Dipeptide

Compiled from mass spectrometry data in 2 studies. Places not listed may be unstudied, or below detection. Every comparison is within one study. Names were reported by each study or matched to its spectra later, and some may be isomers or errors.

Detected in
feces (Homo sapiens) [1 study]
feces (microbial community with Homo sapiens) [1 study]

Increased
age 2 months vs birth [feces of infants and young children]: 2.8-fold (n=40)
age 6 months vs birth [feces of infants and young children]: 3-fold (n=40)
age 24 months vs birth [feces of infants and young children]: 2.8-fold (n=40)